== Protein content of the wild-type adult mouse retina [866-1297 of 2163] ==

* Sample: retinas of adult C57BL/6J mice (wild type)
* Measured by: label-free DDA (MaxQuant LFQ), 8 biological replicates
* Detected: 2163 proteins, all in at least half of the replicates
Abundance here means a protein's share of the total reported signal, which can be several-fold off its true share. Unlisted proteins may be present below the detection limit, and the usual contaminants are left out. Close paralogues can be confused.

* Dhx15 — 0.014%
* Rida — 0.014%
* Sf3a1 — 0.014%
* Gng3 — 0.014%
* Prxl2a — 0.014%
* Ank2 — 0.014%
* Ndrg3 — 0.014%
* Lsm8 — 0.014%
* Gphn — 0.014%
* Arl8a — 0.014%
* Actr1b — 0.014%
* Tars1 — 0.014%
* Smarcc2 — 0.014%
* Sar1a — 0.014%
* Cyb5b — 0.014%
* Nars1 — 0.013%
* Myo5a — 0.013%
* Ctnnb1 — 0.013%
* Rps18 — 0.013%
* Amer2 — 0.013%
* Cd9 — 0.013%
* Xpo1 — 0.013%
* Picalm — 0.013%
* Rpl30 — 0.013%
* Eci1 — 0.013%
* Arpc3 — 0.013%
* Pdia6 — 0.013%
* Ddx6 — 0.013%
* Uso1 — 0.013%
* Aldh2 — 0.013%
* Atp1a2 — 0.013%
* Septin4 — 0.013%
* Phyhipl — 0.013%
* Arcn1 — 0.013%
* Mtarc2 — 0.013%
* Ndufv3 — 0.013%
* Ptpa — 0.013%
* Pcnp — 0.013%
* Hmgn5 — 0.013%
* Txnl1 — 0.013%
* Guca1a — 0.013%
* Cryz — 0.013%
* Sf3b1 — 0.013%
* Tmed9 — 0.013%
* Rbbp7 — 0.013%
* Fabp5 — 0.013%
* Bbs2 — 0.013%
* Srrt — 0.013%
* Akr1e2 — 0.013%
* Slc6a9 — 0.013%
* Farsb — 0.013%
* Ubxn7 — 0.013%
* Cyfip2 — 0.013%
* Aldh7a1 — 0.013%
* Ndufb1 — 0.012%
* Prpf8 — 0.012%
* Ruvbl2 — 0.012%
* Ap2s1 — 0.012%
* Nefl — 0.012%
* Hcfc1 — 0.012%
* Palm — 0.012%
* Gsr — 0.012%
* Cpt2 — 0.012%
* Arpc2 — 0.012%
* Gm49804 — 0.012%
* Arhgap1 — 0.012%
* Actr2 — 0.012%
* Asrgl1 — 0.012%
* Dhrs1 — 0.012%
* Nebl — 0.012%
* Acadl — 0.012%
* Aqp4 — 0.012%
* Hnrnpul1 — 0.012%
* Cyb5r3 — 0.012%
* Mpdu1 — 0.012%
* Ola1 — 0.012%
* Me2 — 0.012%
* Nae1 — 0.012%
* Oxr1 — 0.012%
* Cstb — 0.012%
* Eif4e — 0.012%
* Coro1b — 0.012%
* Sh3bgrl3 — 0.012%
* Rprd1b — 0.012%
* Vps29 — 0.012%
* Ndufb7 — 0.012%
* Lancl2 — 0.012%
* Nipsnap1 — 0.012%
* Napg — 0.012%
* Fasn — 0.012%
* Ddx19a — 0.012%
* Ptbp1 — 0.012%
* Chchd2 — 0.012%
* Ccar1 — 0.012%
* Cpt1a — 0.012%
* Aipl1 — 0.012%
* Rpl4 — 0.012%
* Eprs1 — 0.012%
* Uqcrq — 0.012%
* Nap1l4 — 0.012%
* Hdhd2 — 0.012%
* Mpp4 — 0.012%
* Afg3l2 — 0.012%
* Wars1 — 0.012%
* Prnp — 0.012%
* Idh2 — 0.012%
* Safb — 0.012%
* Tnpo1 — 0.012%
* Hsbp1 — 0.012%
* Tsnax — 0.012%
* Csnk2a1 — 0.012%
* Hdac2 — 0.012%
* Smc1a — 0.012%
* Hibch — 0.012%
* Top2b — 0.012%
* Reep5 — 0.012%
* Map7 — 0.012%
* Gtf2i — 0.012%
* Ppp3r1 — 0.012%
* Nrxn3 — 0.012%
* Myl12b — 0.012%
* Cntn1 — 0.011%
* Bdh1 — 0.011%
* H1-4 — 0.011%
* Cbx5 — 0.011%
* Dnajc8 — 0.011%
* Snrpf — 0.011%
* Tomm22 — 0.011%
* Luc7l3 — 0.011%
* Eif1ax — 0.011%
* Sf3b3 — 0.011%
* Tiprl — 0.011%
* Myh10 — 0.011%
* Lrba — 0.011%
* Negr1 — 0.011%
* Tnr — 0.011%
* Ndufab1 — 0.011%
* Ndufb8 — 0.011%
* Caprin1 — 0.011%
* Cpsf6 — 0.011%
* Rhot2 — 0.011%
* Psma2 — 0.011%
* Enoph1 — 0.011%
* Prkar1a — 0.011%
* Nherf1 — 0.011%
* Cul3 — 0.011%
* Calu — 0.011%
* Rab6b — 0.011%
* Cds1 — 0.011%
* Akr7a2 — 0.011%
* Dnajb2 — 0.011%
* Vps26b — 0.011%
* Acot13 — 0.011%
* Samm50 — 0.011%
* Psmc1 — 0.011%
* Eif2s2 — 0.011%
* Eif6 — 0.011%
* Cryba4 — 0.011%
* Ndufc2 — 0.011%
* Copa — 0.011%
* Eftud2 — 0.011%
* Nrcam — 0.011%
* Tpd52 — 0.011%
* Snrpa1 — 0.011%
* Camkv — 0.011%
* Snca — 0.011%
* Rps10 — 0.011%
* Bclaf1 — 0.011%
* Paics — 0.011%
* Iars2 — 0.011%
* Pcp4l1 — 0.011%
* Inpp1 — 0.011%
* Atp2b4 — 0.011%
* Usp14 — 0.011%
* Tomm40 — 0.011%
* Srsf10 — 0.011%
* Snrpe — 0.011%
* Ipo5 — 0.011%
* Sfxn1 — 0.011%
* Opa1 — 0.011%
* Uba3 — 0.011%
* Rab3c — 0.011%
* Ktn1 — 0.011%
* Cacybp — 0.011%
* Hnrnpll — 0.011%
* Pgls — 0.011%
* Cntfr — 0.011%
* Twf1 — 0.011%
* Puf60 — 0.011%
* Fhl1 — 0.011%
* Atp2b2 — 0.011%
* Gorasp2 — 0.011%
* Lsm3 — 0.011%
* Ppp5c — 0.011%
* Pspc1 — 0.011%
* Stx12 — 0.011%
* Por — 0.011%
* Vars1 — 0.011%
* Arpc4 — 0.011%
* Nadk2 — 0.011%
* Dnajc9 — 0.011%
* Ttyh1 — 0.011%
* Psmd5 — 0.011%
* Cops2 — 0.01%
* RTRAF — 0.01%
* Ipo7 — 0.01%
* Rpl23a — 0.01%
* Cdipt — 0.01%
* Tmed7 — 0.01%
* Txnrd1 — 0.01%
* Dnaja1 — 0.01%
* Celf2 — 0.01%
* Snrpb2 — 0.01%
* Mecr — 0.01%
* Acad9 — 0.01%
* Snx1 — 0.01%
* Map1a — 0.01%
* Cd47 — 0.01%
* Rps17 — 0.01%
* Ogdhl — 0.01%
* Ptges2 — 0.01%
* Cnn3 — 0.01%
* Rpn2 — 0.01%
* Ak4 — 0.01%
* Sirpa — 0.01%
* Alg2 — 0.01%
* Gap43 — 0.01%
* Stoml2 — 0.01%
* Scgb1b20 — 0.01%
* Slc7a5 — 0.01%
* Map2k1 — 0.01%
* Psmc6 — 0.0099%
* Snrpc — 0.0099%
* Lypla2 — 0.0099%
* Znf385a — 0.0099%
* Fyco1 — 0.0099%
* Fabp3 — 0.0099%
* Ppil1 — 0.0099%
* Ndufa11 — 0.0099%
* Gspt1 — 0.0098%
* Cadm3 — 0.0098%
* Psmd6 — 0.0098%
* Mat2a — 0.0098%
* Septin6 — 0.0098%
* Aldh6a1 — 0.0098%
* Lman1 — 0.0098%
* Ap3b2 — 0.0097%
* Psmc4 — 0.0097%
* Serpina3k — 0.0097%
* Kcnb1 — 0.0097%
* Tln2 — 0.0097%
* Ybx1 — 0.0097%
* Nectin1 — 0.0097%
* Mapre2 — 0.0097%
* Scrn2 — 0.0096%
* Rdx — 0.0096%
* Dbn1 — 0.0096%
* Hadh — 0.0096%
* Sugt1 — 0.0096%
* Rpl3 — 0.0096%
* Coro2b — 0.0096%
* Pak2 — 0.0096%
* Khdrbs3 — 0.0095%
* Psmc3 — 0.0095%
* Sh3glb2 — 0.0095%
* Gngt2 — 0.0095%
* Chchd6 — 0.0095%
* Eif4b — 0.0095%
* Strap — 0.0095%
* Rars1 — 0.0095%
* Actn1 — 0.0095%
* Rabep1 — 0.0095%
* Ppm1e — 0.0095%
* Pcbp4 — 0.0094%
* Csrp1 — 0.0094%
* Sh3bgrl2 — 0.0094%
* Pgp — 0.0094%
* Hadhb — 0.0093%
* Psph — 0.0093%
* Lgals1 — 0.0093%
* RO60 — 0.0093%
* Eif3f — 0.0093%
* Actl6a — 0.0093%
* Timm9 — 0.0093%
* Snx12 — 0.0092%
* Serpina1d — 0.0092%
* Rps21 — 0.0092%
* Timm44 — 0.0092%
* Scgb2b2 — 0.0092%
* Chd4 — 0.0091%
* Smarca5 — 0.0091%
* Aldh3a2 — 0.0091%
* Sf3a3 — 0.0091%
* Cdc37 — 0.0091%
* Kif2a — 0.0091%
* Wbp2 — 0.0091%
* Hsdl1 — 0.009%
* Shmt2 — 0.009%
* Scp2 — 0.009%
* Sri — 0.009%
* Cops8 — 0.009%
* Sccpdh — 0.009%
* Cul5 — 0.009%
* Psmd1 — 0.009%
* Psmd13 — 0.009%
* Psmb3 — 0.009%
* Creb1/Crem — 0.009%
* Psmd7 — 0.0089%
* Macrod1 — 0.0089%
* Upf1 — 0.0089%
* Sumo1 — 0.0089%
* Tmem65 — 0.0089%
* Kpna4 — 0.0089%
* Prpsap2 — 0.0089%
* Cops6 — 0.0089%
* Ube2d3 — 0.0089%
* Apeh — 0.0089%
* Nedd4 — 0.0088%
* Glg1 — 0.0088%
* Cenpv — 0.0088%
* Smc3 — 0.0088%
* Rcc1 — 0.0088%
* Sgip1 — 0.0088%
* Sntb1 — 0.0088%
* Bbs4 — 0.0087%
* Txn2 — 0.0087%
* Atp6ap2 — 0.0087%
* Acsl3 — 0.0087%
* Myo6 — 0.0087%
* FAM120A — 0.0087%
* Adprh — 0.0087%
* Rab21 — 0.0087%
* Gart — 0.0087%
* Hdlbp — 0.0087%
* Ppp1r1a — 0.0087%
* Anxa6 — 0.0087%
* Aimp1 — 0.0087%
* Ciapin1 — 0.0086%
* Cyb5r1 — 0.0086%
* Sacm1l — 0.0086%
* Sec23a — 0.0086%
* Rcc2 — 0.0086%
* Wdr7 — 0.0086%
* Apoo — 0.0085%
* Hpcal1 — 0.0085%
* Lsm4 — 0.0085%
* Fbxo2 — 0.0085%
* Get3 — 0.0084%
* Rpl10/Rpl10l — 0.0084%
* Acat2 — 0.0084%
* Wdr77 — 0.0084%
* Oard1 — 0.0084%
* Snrnp40 — 0.0084%
* Rcn1 — 0.0084%
* Capza1 — 0.0084%
* Fn3k — 0.0084%
* U2surp — 0.0084%
* Cdk5 — 0.0084%
* Nop58 — 0.0084%
* Mapk3 — 0.0084%
* Thop1 — 0.0084%
* Rab18 — 0.0084%
* Gnas — 0.0083%
* Txndc12 — 0.0083%
* Sec61b — 0.0083%
* Nceh1 — 0.0083%
* Rab5b — 0.0083%
* Eif3i — 0.0083%
* Ubqln2 — 0.0082%
* Fen1 — 0.0082%
* Pitpnm1 — 0.0082%
* Diras2 — 0.0082%
* Prom1 — 0.0082%
* Hyou1 — 0.0082%
* Apool — 0.0082%
* Ppp2r2a — 0.0082%
* Rps8 — 0.0082%
* Gucy1a1 — 0.0081%
* Serpina1e — 0.0081%
* Asl — 0.0081%
* Cops7a — 0.0081%
* Blvra — 0.0081%
* Ptgr2 — 0.0081%
* Gsk3b — 0.0081%
* Dnm1l — 0.0081%
* Septin3 — 0.0081%
* Hars1 — 0.0081%
* Slc4a10 — 0.008%
* Hgs — 0.008%
* Comt — 0.008%
* Ddost — 0.008%
* Ephx2 — 0.008%
* Dtd1 — 0.008%
* Rogdi — 0.0079%
* Nmt1 — 0.0079%
* Ptpn11 — 0.0079%
* Ensa — 0.0079%
* Ttr — 0.0079%
* Gnaq — 0.0079%
* Nomo1 — 0.0079%
* Necap1 — 0.0079%
* Mtx2 — 0.0079%
* Prmt1 — 0.0079%
* Supt5h — 0.0079%
* Htatsf1 — 0.0078%
* Abhd10 — 0.0078%
* Arl6ip1 — 0.0078%
* Tbc1d24 — 0.0078%
* Sdhc — 0.0078%
* Thumpd1 — 0.0078%
* Timm13 — 0.0078%
* Smu1 — 0.0078%
* Ncald — 0.0078%
* Psmd3 — 0.0078%
* Rpl32 — 0.0077%
* Dmxl2 — 0.0077%
* Ivd — 0.0077%
* Mars1 — 0.0077%
* Pdhx — 0.0077%
* Gng4 — 0.0077%
* Sf3b5 — 0.0077%
* Srrm2 — 0.0077%
* Ndufb6 — 0.0077%
* Grpel1 — 0.0077%
* Ablim1 — 0.0076%
* Erp44 — 0.0076%
* Ezr — 0.0076%
* Mta2 — 0.0076%
* Tsg101 — 0.0076%
* Nfu1 — 0.0075%
* Tial1 — 0.0075%
* Ap3d1 — 0.0075%